# Oryza sativa prx65 Peroxidase

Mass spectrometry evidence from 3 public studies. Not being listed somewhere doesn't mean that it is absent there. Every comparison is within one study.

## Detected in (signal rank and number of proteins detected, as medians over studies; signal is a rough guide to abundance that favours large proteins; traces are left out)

- shoot | no. 73 of 4300 (1 study)
- shoot (Oryza sativa with Rhizoctonia solani) | no. 81 of 4300 (1 study)
- leaf (Oryza sativa with Schizotetranychus oryzae) | no. 90 of 510 (1 study)
- seedling | no. 350 of 4200 (1 study)

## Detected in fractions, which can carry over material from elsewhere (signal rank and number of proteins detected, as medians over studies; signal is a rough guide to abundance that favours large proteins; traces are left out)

- shoot, extracellular vesicles | no. 130 of 3900 (1 study)
- shoot, extracellular vesicles (Oryza sativa with Rhizoctonia solani) | no. 140 of 3300 (1 study)